# LOC123095587 – Ribosomal protein, Triticum aestivum

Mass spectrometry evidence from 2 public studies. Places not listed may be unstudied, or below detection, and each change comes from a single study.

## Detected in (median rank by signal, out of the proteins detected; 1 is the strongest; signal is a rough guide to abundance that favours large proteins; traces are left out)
• root — rank 500 of 6100 (1 study)
• leaf — rank 590 of 4100 (1 study)

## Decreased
• leaves of hydroponically grown wheat seedlings (cultivar Leningradskaya 6) | drought (20% PEG-6000, 8 days) vs control | 1.4-fold (n=3)